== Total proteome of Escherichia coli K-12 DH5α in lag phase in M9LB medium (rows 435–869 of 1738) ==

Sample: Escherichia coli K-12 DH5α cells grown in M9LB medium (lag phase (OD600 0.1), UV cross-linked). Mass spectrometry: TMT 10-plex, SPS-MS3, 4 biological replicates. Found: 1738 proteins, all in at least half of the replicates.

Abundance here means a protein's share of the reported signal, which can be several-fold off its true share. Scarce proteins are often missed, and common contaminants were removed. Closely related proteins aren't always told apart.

symbol,accession,protein name,abundance (ppm)
cspE,P0A972,Cold shock-like protein CspE,620
bamD,P0AC02,Outer membrane protein assembly factor BamD,620
dnaN,P0A988,Beta sliding clamp,620
ndk,P0A763,Nucleoside diphosphate kinase,620
deoA,P07650,Thymidine phosphorylase,620
hldE,P76658,Bifunctional protein HldE,620
metH,P13009,Methionine synthase,610
grxC,P0AC62,Glutaredoxin 3,610
aroF,P00888,"Phospho-2-dehydro-3-deoxyheptonate aldolase, Tyr-sensitive",610
hsdM,P08957,Type I restriction enzyme EcoKI methylase subunit,610
fldA,P61949,Flavodoxin 1,610
dapA,P0A6L2,4-hydroxy-tetrahydrodipicolinate synthase,610
purE,P0AG18,N5-carboxyaminoimidazole ribonucleotide mutase,610
mdaB,P0AEY5,NADPH:quinone oxidoreductase MdaB,610
otsA,P31677,Trehalose-6-phosphate synthase,610
pncB,P18133,Nicotinate phosphoribosyltransferase,610
metF,P0AEZ1,"5,10-methylenetetrahydrofolate reductase",600
cyoA,P0ABJ1,Cytochrome bo(3) ubiquinol oxidase subunit 2,600
maoP,P0ADN2,Macrodomain Ori protein,600
parE,P20083,DNA topoisomerase 4 subunit B,600
secB,P0AG86,Protein-export protein SecB,600
glnB,P0A9Z1,Nitrogen regulatory protein P-II 1,600
mrcB,P02919,Penicillin-binding protein 1B,600
purK,P09029,N5-carboxyaminoimidazole ribonucleotide synthase,600
aroC,P12008,Chorismate synthase,590
map,P0AE18,Methionine aminopeptidase,590
wbbK,P37751,Putative glycosyltransferase WbbK,590
ydiJ,P77748,D-2-hydroxyglutarate dehydrogenase,590
ubiG,P17993,Ubiquinone biosynthesis O-methyltransferase,590
ynhG,P76193,"Probable L,D-transpeptidase YnhG",580
dadA,P0A6J5,D-amino acid dehydrogenase,580
rluB,P37765,Ribosomal large subunit pseudouridine synthase B,580
sdhB,P07014,Succinate dehydrogenase iron-sulfur subunit,580
lysU,P0A8N5,"Lysine--tRNA ligase, heat inducible",580
iscU,P0ACD4,Iron-sulfur cluster assembly scaffold protein IscU,570
rimM,P0A7X6,Ribosome maturation factor RimM,570
argH,P11447,Argininosuccinate lyase,570
hisH,P60595,Imidazole glycerol phosphate synthase subunit HisH,570
argT,P09551,Lysine/arginine/ornithine-binding periplasmic protein,570
trpC,P00909,Tryptophan biosynthesis protein TrpCF,570
uspF,P37903,Universal stress protein F,570
pyrD,P0A7E1,Dihydroorotate dehydrogenase (quinone),560
murC,P17952,UDP-N-acetylmuramate--L-alanine ligase,560
metB,P00935,Cystathionine gamma-synthase,560
orn,P0A784,Oligoribonuclease,560
selD,P16456,"Selenide, water dikinase",560
agp,P19926,Glucose-1-phosphatase,560
lepB,P00803,Signal peptidase I,560
hfq,P0A6X3,RNA-binding protein Hfq,560
rdgB,P52061,dITP/XTP pyrophosphatase,560
gor,P06715,Glutathione reductase,560
mdtE,P37636,Multidrug resistance protein MdtE,560
cdd,P0ABF6,Cytidine deaminase,550
atpF,P0ABA0,ATP synthase subunit b,550
yfaY,P77808,NMN amidohydrolase-like protein YfaY,540
dhaM,P37349,"PEP-dependent dihydroxyacetone kinase, phosphoryl donor subunit DhaM",540
glcB,P37330,Malate synthase G,540
hscA,P0A6Z1,Chaperone protein HscA,540
gstB,P0ACA7,Glutathione S-transferase GstB,540
yqjD,P64581,Uncharacterized protein YqjD,540
pepP,P15034,Xaa-Pro aminopeptidase,540
bglA,Q46829,6-phospho-beta-glucosidase BglA,540
trpE,P00895,Anthranilate synthase component 1,540
yajO,P77735,1-deoxyxylulose-5-phosphate synthase YajO,540
btuB,P06129,Vitamin B12 transporter BtuB,540
ycdX,P75914,Probable phosphatase YcdX,530
ssb,P0AGE0,Single-stranded DNA-binding protein,530
argD,P18335,Acetylornithine/succinyldiaminopimelate aminotransferase,530
fruA,P20966,PTS system fructose-specific EIIB'BC component,530
ushA,P07024,Protein UshA,530
gshB,P04425,Glutathione synthetase,530
yajQ,P0A8E7,Nucleotide-binding protein YajQ,530
gpr,Q46851,L-glyceraldehyde 3-phosphate reductase,520
mpl,P37773,"UDP-N-acetylmuramate--L-alanyl-gamma-D-glutamyl-meso-2,6-diaminoheptandioate ligase",520
darP,P0A8X0,Dual-action ribosomal maturation protein DarP,520
gmk,P60546,Guanylate kinase,520
lpxA,P0A722,Acyl-[acyl-carrier-protein]--UDP-N-acetylglucosamine O-acyltransferase,520
mlaC,P0ADV7,Intermembrane phospholipid transport system binding protein MlaC,520
yfhM,P76578,Alpha-2-macroglobulin,520
pdxJ,P0A794,Pyridoxine 5'-phosphate synthase,520
murE,P22188,"UDP-N-acetylmuramoyl-L-alanyl-D-glutamate--2,6-diaminopimelate ligase",520
proQ,P45577,RNA chaperone ProQ,520
tdh,P07913,L-threonine 3-dehydrogenase,520
manA,P00946,Mannose-6-phosphate isomerase,520
pfkB,P06999,ATP-dependent 6-phosphofructokinase isozyme 2,520
hflX,P25519,GTPase HflX,510
nrdB,P69924,Ribonucleoside-diphosphate reductase 1 subunit beta,510
pntA,P07001,NAD(P) transhydrogenase subunit alpha,510
yghU,Q46845,Disulfide-bond oxidoreductase YghU,510
glgC,P0A6V1,Glucose-1-phosphate adenylyltransferase,510
mukB,P22523,Chromosome partition protein MukB,500
ispH,P62623,4-hydroxy-3-methylbut-2-enyl diphosphate reductase,500
rlmL,P75864,Ribosomal RNA large subunit methyltransferase K/L,500
slp,P37194,Outer membrane protein Slp,500
purU,P37051,Formyltetrahydrofolate deformylase,500
gcvT,P27248,Aminomethyltransferase,490
yadG,P36879,Uncharacterized ABC transporter ATP-binding protein YadG,490
wzzB,P76372,Chain length determinant protein,490
pyrF,P08244,Orotidine 5'-phosphate decarboxylase,490
ihfB,P0A6Y1,Integration host factor subunit beta,490
fabD,P0AAI9,Malonyl CoA-acyl carrier protein transacylase,490
proB,P0A7B5,Glutamate 5-kinase,490
thiI,P77718,tRNA sulfurtransferase,490
ybiB,P30177,Uncharacterized protein YbiB,490
ppk,P0A7B1,Polyphosphate kinase,490
rapZ,P0A894,RNase adapter protein RapZ,490
ltaE,P75823,Low specificity L-threonine aldolase,490
cysB,P0A9F3,HTH-type transcriptional regulator CysB,490
folD,P24186,Bifunctional protein FolD,480
nfuA,P63020,Fe/S biogenesis protein NfuA,480
hemB,P0ACB2,Delta-aminolevulinic acid dehydratase,480
asnC,P0ACI6,Regulatory protein AsnC,480
sspA,P0ACA3,Stringent starvation protein A,480
ridA,P0AF93,2-iminobutanoate/2-iminopropanoate deaminase,480
dppD,P0AAG0,Dipeptide transport ATP-binding protein DppD,480
usg,P08390,USG-1 protein,480
folE,P0A6T5,GTP cyclohydrolase 1,480
uvrB,P0A8F8,UvrABC system protein B,480
ftsY,P10121,Signal recognition particle receptor FtsY,480
hdhA,P0AET8,7alpha-hydroxysteroid dehydrogenase,480
gabT,P22256,4-aminobutyrate aminotransferase GabT,470
ldhA,P52643,D-lactate dehydrogenase,470
cydA,P0ABJ9,Cytochrome bd-I ubiquinol oxidase subunit 1,470
pyrB,P0A786,Aspartate carbamoyltransferase catalytic subunit,470
uvrA,P0A698,UvrABC system protein A,470
dsbC,P0AEG6,Thiol:disulfide interchange protein DsbC,460
apt,P69503,Adenine phosphoribosyltransferase,460
gabD,P25526,Succinate-semialdehyde dehydrogenase [NADP(+)] GabD,460
fklB,P0A9L3,FKBP-type 22 kDa peptidyl-prolyl cis-trans isomerase,460
ygaM,P0ADQ7,Uncharacterized protein YgaM,460
frmA,P25437,S-(hydroxymethyl)glutathione dehydrogenase,460
hupB,P0ACF4,DNA-binding protein HU-beta,460
tyrR,P07604,HTH-type transcriptional regulatory protein TyrR,460
tmaR,P0A8M6,Pole-localizer protein TmaR,460
yebC,P0A8A0,Probable transcriptional regulatory protein YebC,460
uup,P43672,ATP-binding protein Uup,460
aroD,P05194,3-dehydroquinate dehydratase,450
oppF,P77737,Oligopeptide transport ATP-binding protein OppF,450
corC,P0AE78,Magnesium and cobalt efflux protein CorC,450
cysM,P16703,Cysteine synthase B,450
yrdA,P0A9W9,Protein YrdA,450
prmB,P39199,Ribosomal protein uL3 glutamine methyltransferase,450
bioB,P12996,Biotin synthase,450
gmhA,P63224,Phosphoheptose isomerase,450
galU,P0AEP3,UTP--glucose-1-phosphate uridylyltransferase,450
cmk,P0A6I0,Cytidylate kinase,450
ptrA,P05458,Protease 3,450
ttcA,P76055,tRNA-cytidine(32) 2-sulfurtransferase,450
ydcL,P64451,Uncharacterized lipoprotein YdcL,440
rbsA,P04983,Ribose import ATP-binding protein RbsA,440
rsxC,P77611,Ion-translocating oxidoreductase complex subunit C,440
appA,P07102,Phytase AppA,440
acuI,P26646,Probable acrylyl-CoA reductase AcuI,440
frdA,P00363,Fumarate reductase flavoprotein subunit,440
menB,P0ABU0,"1,4-dihydroxy-2-naphthoyl-CoA synthase",440
sdaA,P16095,L-serine dehydratase 1,440
rsuA,P0AA43,Ribosomal small subunit pseudouridine synthase A,440
ydfG,P39831,NADP-dependent 3-hydroxy acid dehydrogenase YdfG,440
mdoD,P40120,Glucans biosynthesis protein D,440
galE,P09147,UDP-glucose 4-epimerase,440
gshA,P0A6W9,Glutamate--cysteine ligase,430
mukF,P60293,Chromosome partition protein MukF,430
stpA,P0ACG1,DNA-binding protein StpA,430
mtlD,P09424,Mannitol-1-phosphate 5-dehydrogenase,430
speE,P09158,Polyamine aminopropyltransferase,430
allR,P0ACN4,HTH-type transcriptional repressor AllR,430
rlmI,P75876,Ribosomal RNA large subunit methyltransferase I,430
rpmC,P0A7M6,Large ribosomal subunit protein uL29,430
yghA,P0AG84,Uncharacterized oxidoreductase YghA,430
nusB,P0A780,Transcription antitermination protein NusB,430
ydjA,P0ACY1,Putative NAD(P)H nitroreductase YdjA,430
gcvH,P0A6T9,Glycine cleavage system H protein,420
sbcB,P04995,Exodeoxyribonuclease I,420
lolB,P61320,Outer-membrane lipoprotein LolB,420
pyrC,P05020,Dihydroorotase,420
queF,Q46920,NADPH-dependent 7-cyano-7-deazaguanine reductase,420
ilvD,P05791,Dihydroxy-acid dehydratase,420
aroK,P0A6D7,Shikimate kinase 1,420
nemA,P77258,N-ethylmaleimide reductase,420
ybjX,P75829,Uncharacterized protein YbjX,410
frsA,P04335,Esterase FrsA,410
entB,P0ADI4,Enterobactin synthase component B,410
solA,P40874,N-methyl-L-tryptophan oxidase,410
hisI,P06989,Histidine biosynthesis bifunctional protein HisIE,410
dcp,P24171,Dipeptidyl carboxypeptidase,410
ycfP,P0A8E1,UPF0227 protein YcfP,410
yidA,P0A8Y5,Sugar phosphatase YidA,410
ompR,P0AA16,DNA-binding dual transcriptional regulator OmpR,410
sseA,P31142,3-mercaptopyruvate sulfurtransferase,400
yehZ,P33362,Glycine betaine-binding protein YehZ,400
udk,P0A8F4,Uridine kinase,400
hrpA,P43329,ATP-dependent RNA helicase HrpA,400
grcA,P68066,Autonomous glycyl radical cofactor,400
dnaX,P06710,DNA polymerase III subunit tau,400
fur,P0A9A9,Ferric uptake regulation protein,400
mnmG,P0A6U3,tRNA uridine 5-carboxymethylaminomethyl modification enzyme MnmG,400
plsB,P0A7A7,Glycerol-3-phosphate acyltransferase,400
dcyD,P76316,D-cysteine desulfhydrase,400
ubiE,P0A887,Ubiquinone/menaquinone biosynthesis C-methyltransferase UbiE,400
yfeX,P76536,Dye-decolorizing peroxidase YfeX,400
fiu,P75780,Catecholate siderophore receptor Fiu,400
nlpA,P04846,Lipoprotein 28,390
tnaA,P0A853,Tryptophanase,390
livK,P04816,Leucine-specific-binding protein,390
dapE,P0AED7,Succinyl-diaminopimelate desuccinylase,390
flu,P39180,Antigen 43,390
wbbI,P37749,"Beta-1,6-galactofuranosyltransferase WbbI",390
nagZ,P75949,Beta-hexosaminidase,390
dusA,P32695,tRNA-dihydrouridine(20/20a) synthase,390
mipA,P0A908,MltA-interacting protein,390
maeB,P76558,NADP-dependent malic enzyme,390
treA,P13482,Periplasmic trehalase,390
erpA,P0ACC3,Iron-sulfur cluster insertion protein ErpA,390
yjdM,P0AFJ1,Protein YjdM,390
entA,P15047,"2,3-dihydro-2,3-dihydroxybenzoate dehydrogenase",390
mscS,P0C0S1,Small-conductance mechanosensitive channel,390
nrdR,P0A8D0,Transcriptional repressor NrdR,390
ybaB,P0A8B5,Nucleoid-associated protein YbaB,380
galM,P0A9C3,Aldose 1-epimerase,380
yegP,P76402,UPF0339 protein YegP,380
pspA,P0AFM6,Phage shock protein A,380
ilvE,P0AB80,Branched-chain-amino-acid aminotransferase,380
ftsN,P29131,Cell division protein FtsN,380
hemN,P32131,Oxygen-independent coproporphyrinogen III oxidase,380
ribD,P25539,Riboflavin biosynthesis protein RibD,380
mprA,P0ACR9,Transcriptional repressor MprA,380
yedD,P31063,Uncharacterized lipoprotein YedD,380
pyrH,P0A7E9,Uridylate kinase,380
yibN,P0AG27,Uncharacterized protein YibN,380
yceD,P0AB28,Large ribosomal RNA subunit accumulation protein YceD,370
trmB,P0A8I5,tRNA (guanine-N(7)-)-methyltransferase,370
ybgI,P0AFP6,GTP cyclohydrolase 1 type 2 homolog,370
ribA,P0A7I7,GTP cyclohydrolase-2,370
glsA1,P77454,Glutaminase 1,370
asmA,P28249,Protein AsmA,370
rodZ,P27434,Cytoskeleton protein RodZ,370
tmk,P0A720,Thymidylate kinase,370
yqjH,Q46871,NADPH-dependent ferric-chelate reductase,370
sthA,P27306,Soluble pyridine nucleotide transhydrogenase,370
dnaB,P0ACB0,Replicative DNA helicase DnaB,370
lptB,P0A9V1,Lipopolysaccharide export system ATP-binding protein LptB,360
ybjP,P75818,Uncharacterized lipoprotein YbjP,360
fabH,P0A6R0,Beta-ketoacyl-[acyl-carrier-protein] synthase III,360
creA,P0AE91,Protein CreA,360
yfcD,P65556,Uncharacterized Nudix hydrolase YfcD,360
cysG,P0AEA8,Siroheme synthase,360
aroH,P00887,"Phospho-2-dehydro-3-deoxyheptonate aldolase, Trp-sensitive",360
sohB,P0AG14,Probable protease SohB,360
ygiM,P0ADT8,Uncharacterized protein YgiM,360
ddlB,P07862,D-alanine--D-alanine ligase B,360
pdxH,P0AFI7,Pyridoxine/pyridoxamine 5'-phosphate oxidase,360
cfa,P0A9H7,Cyclopropane-fatty-acyl-phospholipid synthase,360
rraA,P0A8R0,Regulator of ribonuclease activity A,350
clpP,P0A6G7,ATP-dependent Clp protease proteolytic subunit,350
nagD,P0AF24,Ribonucleotide monophosphatase NagD,350
accB,P0ABD8,Biotin carboxyl carrier protein of acetyl-CoA carboxylase,350
def,P0A6K3,Peptide deformylase,350
gpsA,P0A6S7,Glycerol-3-phosphate dehydrogenase [NAD(P)+],350
fbp,P0A993,"Fructose-1,6-bisphosphatase class 1",350
trmJ,P0AE01,tRNA (cytidine/uridine-2'-O-)-methyltransferase TrmJ,350
parC,P0AFI2,DNA topoisomerase 4 subunit A,350
putA,P09546,Bifunctional protein PutA,350
oxyR,P0ACQ4,DNA-binding transcriptional dual regulator OxyR,350
lptE,P0ADC1,LPS-assembly lipoprotein LptE,350
dapB,P04036,4-hydroxy-tetrahydrodipicolinate reductase,350
rng,P0A9J0,Ribonuclease G,350
fmt,P23882,Methionyl-tRNA formyltransferase,350
glk,P0A6V8,Glucokinase,350
moaB,P0AEZ9,Molybdenum cofactor biosynthesis protein B,350
yhhX,P46853,Uncharacterized oxidoreductase YhhX,340
rcsB,P0DMC7,Transcriptional regulatory protein RcsB,340
eco,P23827,Ecotin,340
ydeI,P31130,Uncharacterized protein YdeI,340
ribC,P0AFU8,Riboflavin synthase,340
trmA,P23003,tRNA/tmRNA (uracil-C(5))-methyltransferase,340
potF,P31133,Putrescine-binding periplasmic protein PotF,340
ybhC,P46130,Putative acyl-CoA thioester hydrolase YbhC,340
proC,P0A9L8,Pyrroline-5-carboxylate reductase,340
narL,P0AF28,Nitrate/nitrite response regulator protein NarL,340
ycbX,P75863,Uncharacterized protein YcbX,340
fdhE,P13024,Protein FdhE,340
kdsB,P04951,3-deoxy-manno-octulosonate cytidylyltransferase,340
osmE,P0ADB1,Osmotically-inducible putative lipoprotein OsmE,340
hslV,P0A7B8,ATP-dependent protease subunit HslV,340
rluD,P33643,Ribosomal large subunit pseudouridine synthase D,340
elbB,P0ABU5,Glyoxalase ElbB,340
speD,P0A7F6,S-adenosylmethionine decarboxylase proenzyme,330
yhjG,P37645,AsmA family protein YhjG,330
pth,P0A7D1,Peptidyl-tRNA hydrolase,330
bamB,P77774,Outer membrane protein assembly factor BamB,330
pxpC,P75745,5-oxoprolinase subunit C,330
yibL,P0ADK8,Uncharacterized protein YibL,330
gsiB,P75797,Glutathione-binding protein GsiB,330
minC,P18196,Septum site-determining protein MinC,330
argI,P04391,Ornithine carbamoyltransferase subunit I,330
selB,P14081,Selenocysteine-specific elongation factor,330
era,P06616,GTPase Era,330
aroB,P07639,3-dehydroquinate synthase,330
zapD,P36680,Cell division protein ZapD,330
ycaC,P21367,Probable hydrolase YcaC,330
yheS,P63389,Probable ATP-binding protein YheS,330
ppiC,P0A9L5,Peptidyl-prolyl cis-trans isomerase C,330
aldB,P37685,Aldehyde dehydrogenase B,330
yfgD,P76569,Uncharacterized protein YfgD,330
dcrB,P0AEE1,Inner membrane lipoprotein DcrB,330
ilvI,P00893,Acetolactate synthase isozyme 3 large subunit,330
aceB,P08997,Malate synthase A,330
fumC,P05042,Fumarate hydratase class II,330
glgA,P0A6U8,Glycogen synthase,320
yoaB,P0AEB7,RutC family protein YoaB,320
rpe,P0AG07,Ribulose-phosphate 3-epimerase,320
argC,P11446,N-acetyl-gamma-glutamyl-phosphate reductase,320
entE,P10378,Enterobactin synthase component E,320
fimA,P04128,"Type-1 fimbrial protein, A chain",320
relA,P0AG20,GTP pyrophosphokinase,320
ilvH,P00894,Acetolactate synthase isozyme 3 small subunit,320
lptA,P0ADV1,Lipopolysaccharide export system protein LptA,320
coaA,P0A6I3,Pantothenate kinase,320
ihfA,P0A6X7,Integration host factor subunit alpha,320
adhP,P39451,"Alcohol dehydrogenase, propanol-preferring",320
rimO,P0AEI4,Ribosomal protein uS12 methylthiotransferase RimO,320
maeA,P26616,NAD-dependent malic enzyme,320
nadR,P27278,Trifunctional NAD biosynthesis/regulator protein NadR,320
ydhS,P77148,Uncharacterized protein YdhS,320
yqjG,P42620,Glutathionyl-hydroquinone reductase YqjG,320
ftsA,P0ABH0,Cell division protein FtsA,320
alaA,P0A959,Glutamate-pyruvate aminotransferase AlaA,310
alaC,P77434,Glutamate-pyruvate aminotransferase AlaC,310
aldA,P25553,Lactaldehyde dehydrogenase,310
ycaO,P75838,Ribosomal protein S12 methylthiotransferase accessory factor YcaO,310
cmoA,P76290,Carboxy-S-adenosyl-L-methionine synthase,310
glpQ,P09394,"Glycerophosphodiester phosphodiesterase, periplasmic",310
truD,Q57261,tRNA pseudouridine synthase D,310
yggS,P67080,Pyridoxal phosphate homeostasis protein,310
hxpA,P77625,Hexitol phosphatase A,310
panB,P31057,3-methyl-2-oxobutanoate hydroxymethyltransferase,310
qorA,P28304,Quinone oxidoreductase 1,310
panD,P0A790,Aspartate 1-decarboxylase,310
ppsA,P23538,Phosphoenolpyruvate synthase,310
fhuE,P16869,Hydroxamate siderophore receptor FhuE,310
rnc,P0A7Y0,Ribonuclease 3,310
nuoB,P0AFC7,NADH-quinone oxidoreductase subunit B,310
glgP,P0AC86,Glycogen phosphorylase,300
engB,P0A6P7,Probable GTP-binding protein EngB,300
chrR,P0AGE6,Quinone reductase,300
folC,P08192,Dihydrofolate synthase/folylpolyglutamate synthase,300
tolA,P19934,Tol-Pal system protein TolA,300
tesA,P0ADA1,Thioesterase 1/protease 1/lysophospholipase L1,300
ygiB,P0ADT2,UPF0441 protein YgiB,300
ilvA,P04968,L-threonine dehydratase biosynthetic IlvA,300
ahr,P27250,Aldehyde reductase Ahr,300
yiaF,P0ADK0,Uncharacterized protein YiaF,300
gstA,P0A9D2,Glutathione S-transferase GstA,290
dxs,P77488,1-deoxy-D-xylulose-5-phosphate synthase,290
ftsE,P0A9R7,Cell division ATP-binding protein FtsE,290
dmlA,P76251,D-malate dehydrogenase [decarboxylating],290
fadL,P10384,Long-chain fatty acid transport protein,290
glnG,P0AFB8,DNA-binding transcriptional regulator NtrC,290
amn,P0AE12,AMP nucleosidase,290
tesB,P0AGG2,Acyl-CoA thioesterase 2,290
tsaD,P05852,tRNA N6-adenosine threonylcarbamoyltransferase,290
cysQ,P22255,"3'(2'),5'-bisphosphate nucleotidase CysQ",290
sodB,P0AGD3,Superoxide dismutase [Fe],290
dadX,P29012,"Alanine racemase, catabolic",290
grxD,P0AC69,Glutaredoxin 4,290
pcnB,P0ABF1,Poly(A) polymerase I,290
infA,P69222,Translation initiation factor IF-1,290
sppA,P08395,Protease 4,280
ybfF,P75736,Esterase YbfF,280
yeiG,P33018,S-formylglutathione hydrolase YeiG,280
ggt,P18956,Glutathione hydrolase proenzyme,280
modA,P37329,Molybdate-binding protein ModA,280
queE,P64554,7-carboxy-7-deazaguanine synthase,280
selA,P0A821,L-seryl-tRNA(Sec) selenium transferase,280
msbA,P60752,ATP-dependent lipid A-core flippase,280
ygiC,P0ADT5,Putative acid--amine ligase YgiC,280
pflA,P0A9N4,Pyruvate formate-lyase 1-activating enzyme,280
tcdA,Q46927,tRNA threonylcarbamoyladenosine dehydratase,280
kdsD,P45395,Arabinose 5-phosphate isomerase KdsD,280
tsx,P0A927,Nucleoside-specific channel-forming protein Tsx,280
alr,P0A6B4,"Alanine racemase, biosynthetic",280
nagA,P0AF18,N-acetylglucosamine-6-phosphate deacetylase,280
slt,P0AGC3,Soluble lytic murein transglycosylase,280
nrdD,P28903,Anaerobic ribonucleoside-triphosphate reductase,280
yeaD,P39173,Putative glucose-6-phosphate 1-epimerase,270
lolA,P61316,Outer-membrane lipoprotein carrier protein,270
rna,P21338,Ribonuclease I,270
sapA,Q47622,Probable ABC transporter periplasmic-binding protein SapA,270
rpoZ,P0A800,DNA-directed RNA polymerase subunit omega,270
rlmM,P0ADR6,Ribosomal RNA large subunit methyltransferase M,270
yqhD,Q46856,NADPH-dependent aldehyde reductase YqhD,270
efp,P0A6N4,Elongation factor P,270
rlpA,P10100,Endolytic peptidoglycan transglycosylase RlpA,270
ligA,P15042,DNA ligase,270
btuE,P06610,Thioredoxin/glutathione peroxidase BtuE,270
yejK,P33920,Nucleoid-associated protein YejK,270
iscA,P0AAC8,Iron-binding protein IscA,270
lipB,P60720,Octanoyltransferase,270
gldA,P0A9S5,Glycerol dehydrogenase,270
rdgC,P36767,Recombination-associated protein RdgC,270
hemX,P09127,Protein HemX,270
aspA,P0AC38,Aspartate ammonia-lyase,270
sufD,P77689,Iron-sulfur cluster assembly protein SufD,270
epd,P0A9B6,D-erythrose-4-phosphate dehydrogenase,270
nlpD,P0ADA3,Murein hydrolase activator NlpD,270
ftnA,P0A998,Bacterial non-heme ferritin,270
spoT,P0AG24,Bifunctional (p)ppGpp synthase/hydrolase SpoT,260
murD,P14900,UDP-N-acetylmuramoylalanine--D-glutamate ligase,260
glpA,P0A9C0,Anaerobic glycerol-3-phosphate dehydrogenase subunit A,260
radA,P24554,DNA repair protein RadA,260
yafJ,Q47147,Putative glutamine amidotransferase YafJ,260
rluF,P32684,Dual-specificity RNA pseudouridine synthase RluF,260
helD,P15038,DNA helicase IV,260
seqA,P0AFY8,Negative modulator of initiation of replication,260
ugpB,P0AG80,sn-glycerol-3-phosphate-binding periplasmic protein UgpB,260
nuoI,P0AFD6,NADH-quinone oxidoreductase subunit I,260
roxA,P27431,Ribosomal protein uL16 3-hydroxylase,260
sra,P68191,Stationary-phase-induced ribosome-associated protein,260
uxuA,P24215,Mannonate dehydratase,260
ygiN,P0ADU2,Probable quinol monooxygenase YgiN,260
psd,P0A8K1,Phosphatidylserine decarboxylase proenzyme,260
rph,P0CG19,Truncated inactive ribonuclease PH,260
waaF,P37692,Lipopolysaccharide heptosyltransferase 2,260
rlmA,P36999,23S rRNA (guanine(745)-N(1))-methyltransferase,250
argP,P0A8S1,HTH-type transcriptional regulator ArgP,250
yhiI,P37626,Uncharacterized protein YhiI,250
yebF,P33219,Protein YebF,250
truB,P60340,tRNA pseudouridine synthase B,250
yhfZ,P45552,Uncharacterized protein YhfZ,250
rpiB,P37351,Ribose-5-phosphate isomerase B,250
yfiH,P33644,Purine nucleoside phosphorylase YfiH,250
uvrD,P03018,DNA helicase II,250
nagB,P0A759,Glucosamine-6-phosphate deaminase,250
rpmH,P0A7P5,Large ribosomal subunit protein bL34,250
metAS,P07623,Homoserine O-succinyltransferase,250